Title: Complement C3 (LOC106595495), Salmo salar

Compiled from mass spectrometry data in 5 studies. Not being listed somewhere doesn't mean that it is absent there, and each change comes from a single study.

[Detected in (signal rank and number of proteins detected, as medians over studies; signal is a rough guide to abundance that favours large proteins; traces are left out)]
- blood serum; rank 1 of 440 (1 study)
- blood plasma; rank 1 of 370 (1 study)
- pituitary gland; rank 80 of 9400 (1 study)
- skin mucus; rank 63 of 860 (1 study)
- telencephalon; rank 340 of 9700 (1 study)
- foodcrust; rank 62 of 190 (1 study)
- medulla oblongata; rank 480 of 9100 (1 study)
- optic tectum; rank 490 of 9400 (1 study)
- cerebellum; rank 540 of 9300 (1 study)